Title: MISP3, Uncharacterized protein MISP3 in Homo sapiens

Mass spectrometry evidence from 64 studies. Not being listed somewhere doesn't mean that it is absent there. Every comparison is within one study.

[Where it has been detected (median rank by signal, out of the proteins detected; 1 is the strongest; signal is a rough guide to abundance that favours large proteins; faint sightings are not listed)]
- kidney tubules | rank 860 of 5000 (1 study)
- pancreas | rank 1300 of 6200 (1 study)
- jejunal mucosa | rank 1500 of 6400 (1 study)
- colon organoids | rank 1700 of 7500 (1 study)
- intestine | rank 1000 of 2200 (1 study)
- jejunal enterocytes | rank 1700 of 6200 (1 study)
- colon goblet cells | rank 1900 of 6800 (1 study)
- kidney cortex | rank 1700 of 4600 (2 studies, 1500 to 1900)
- colorectal adenoma | rank 2000 of 5200 (2 studies, 1800 to 2100)
- jejunal enteroids | rank 2500 of 6700 (1 study)
- kidney | rank 2000 of 3900 (5 studies, 820 to 2600)
- esophagus | rank 2200 of 4700 (2 studies, 980 to 3300)
- kidney tubulointerstitium | rank 2800 of 6800 (1 study)
- LS180 cells | rank 3500 of 11000 (1 study)
- LS1034 cells | rank 3100 of 7900 (1 study)
- 2-cell embryo | rank 2900 of 6100 (1 study)
- liver | rank 3200 of 6600 (2 studies, 3100 to 3200)
- intestinal organoid monolayers (Homo sapiens with microbial community) | rank 3100 of 6300 (1 study)
- VL-17A cells | rank 3200 of 6100 (1 study)
- transplanted colon organoids | rank 2800 of 4700 (1 study)
- KM12 cells | rank 3400 of 6700 (1 study)
- enteroids | rank 3400 of 6300 (1 study)
- Caco-2 cells | rank 3200 of 5200 (1 study)
- germinal vesicle oocytes | rank 3400 of 6000 (1 study)
- GP2d cells | rank 3600 of 6700 (1 study)
- hepatocytes | rank 3200 of 5200 (2 studies, 3000 to 3400)
- 22Rv1 cells | rank 3900 of 7300 (1 study)
- MCF-7 cells | rank 3900 of 6900 (7 studies, 2600 to 4300)
- exocrine pancreas | rank 4300 of 6700 (1 study)
- SW620 cells | rank 4800 of 7900 (1 study)
- colorectal tumor | rank 5600 of 10000 (1 study)
- NCI-H929 cells | rank 5400 of 8500 (1 study)
- gastric cancer cell lines | rank 5100 of 7500 (1 study)
- SW480 cells | rank 5600 of 8500 (2 studies, 5300 to 5900)
- mammary xenograft tumor (Homo sapiens with Mus musculus) | rank 5700 of 8100 (1 study)
- prostate cancer cells | rank 6400 of 9600 (1 study)

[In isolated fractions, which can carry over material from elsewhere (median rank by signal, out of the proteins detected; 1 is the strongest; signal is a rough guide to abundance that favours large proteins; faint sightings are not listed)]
- HEK293 cells, Sarkosyl-soluble fraction | rank 540 of 3300 (1 study)

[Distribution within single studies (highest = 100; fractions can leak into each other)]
- stomach cancer cell lines 100, large intestine cancer cell lines 81, biliary tract cancer cell lines 50, prostate cancer cell lines 39, down to thyroid cancer cells 9
- HCC1937 cells 100, MDA-MB-453 cells 66, SUM185PE cells 47, HCC1599 cells 26, down to HCC2157 cells 17
- CCRF-HSB-2 cells 100, TALL-104 cells 91, TANOUE cells 87, PEER cells 74, down to COG-LL-332h cells 7

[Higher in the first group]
- microdissected parenchymal regions of pancreas from pancreatic ductal adenocarcinoma patients; neoplastic parenchyma vs histologically healthy acinar parenchyma: 4x (n=9)
- human MCF7 breast cancer cells; long-term estrogen-deprived (LTED) cells in their own estrogen-free medium vs parental cells in normal medium: 2.1x (n=3)
- human SEM B-cell acute lymphoblastic leukemia cells carrying an auxin-inducible degron on CTCF; CTCF degradation by IAA (48 h) vs untreated: 1.4x (n=3)
- human SW620 colorectal adenocarcinoma cells vs human SW480 colorectal adenocarcinoma cells; SW620 vs SW480 cells: 1.4x (n=3)

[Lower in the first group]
- human C3A hepatocellular carcinoma cells; 3D culture vs 2D culture: 3.7x (n=3)
- colorectal carcinoma tissue vs colorectal adenoma tissue; colorectal cancer vs adenoma: 2.9x (n=30)
- laser-microdissected epithelial cells from human fallopian tube lesions and high-grade serous carcinoma; invasive carcinoma vs FOXJ1-negative epithelium: 1.8x (n=6)
- human intestine tissue; ischemia-reperfusion stage 2 vs normal tissue: 3x (n=3)
- intestinal biopsies (ileum or colon) from newly diagnosed, treatment-naive patients and healthy controls; Crohn's disease vs healthy control: 2.3x (n=67)
- human KM-12 colorectal cancer cells; 100 nM CG-428 (2 h) vs DMSO: 1.6x (n=3)
- formalin-fixed paraffin-embedded liver tissue from patients with hepatocellular carcinoma; lymphocyte-rich hepatocellular carcinoma vs adjacent normal tissue: 2.2x (n=13)
- early-stage non-small cell lung cancer tumours; squamous cell carcinoma vs adenocarcinoma: 1.6x (n=32)
- human NCI-H1944 lung adenocarcinoma cells; IFN-γ (48 h) vs no IFN-γ, both with PTP4A1 siRNA: 1.3x (n=3)
- human induced pluripotent stem cell-derived retinal pigment epithelium monolayers; 48 h after enzymatic dissociation vs undissociated monolayer: 1.3x (n=3)

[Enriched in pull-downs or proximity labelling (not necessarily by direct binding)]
- pull-downs from the nuclear fraction of DSP-crosslinked human HEK293-F cells; anti-CCT3 IP vs mock IgG IP, nuclear fraction: quantified only in nucleus CCT3 (n=4)
- XO44 probe pull-downs from human MV4-11 cells; 1 µM XO44 probe vs no probe (DMSO only): quantified only in Probe only (n=2)

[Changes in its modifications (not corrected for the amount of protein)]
- S91 phosphorylation (Q96FF7): human NCI-H358 lung cancer cells; MRTX1257 (72 h) vs DMSO: 1.4x higher (n=4)
- S91 phosphorylation (Q96FF7): human SW837 colorectal cancer cells; MRTX1257 (24 h) vs DMSO: 1.6x higher (n=4)